Title: Negative-mode polar metabolites in vehicle-treated human BT-474 breast cancer cells

BT-474 is a HER2-amplified, oestrogen-receptor-positive human breast carcinoma cell line. Cells were grown in RPMI-1640 with dialysed serum and given DMSO vehicle for 24 h. Polar metabolites were then extracted with cold 80% methanol and measured by targeted HILIC LC-MS/MS in negative ion mode.

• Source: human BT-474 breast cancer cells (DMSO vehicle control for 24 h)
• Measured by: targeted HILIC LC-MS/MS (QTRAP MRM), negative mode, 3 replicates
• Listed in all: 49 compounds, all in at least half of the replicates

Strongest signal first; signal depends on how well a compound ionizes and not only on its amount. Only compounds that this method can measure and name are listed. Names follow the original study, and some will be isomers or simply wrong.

• Citric acid
• Glutamic acid
• Taurine
• Malic acid
• Aspartic acid
• Alanine
• beta-Alanine
• Arginine
• Asparagine
• NAD+
• Pyroglutamic acid
• Phenylalanine
• myo-Inositol
• Palmitic acid
• Fumaric acid
• Glycerol 2-phosphate
• Mannose
• Glucose
• FAD
• Pyruvic acid
• Lactic acid
• Acetyl-CoA
• Coenzyme A
• Succinic acid
• GSSG
• 2-Oxoglutaric acid
• Palmitoleic acid
• 3-Hydroxybutyric acid
• Stearic acid
• Myristic acid
• Citrulline
• Xanthine
• Butyryl-CoA
• Uridine
• O-Phosphoserine
• Palmitoyl-CoA
• Propionyl-CoA
• Cystine
• Xanthosine
• Uric acid
• Oxaloacetic acid
• Methylmalonic acid
• Sorbitol
• Palmitoleoyl-CoA
• Myristoyl-CoA
• Formyl-CoA
• Folic acid
• Lauroyl-CoA
• Riboflavin

Citrate, glutamate, taurine, malate and aspartate lead the list, as expected for a proliferating cell line with an active TCA cycle. Signal intensity in a targeted assay also depends on how well each compound ionizes, so ranks between different metabolites are only approximate.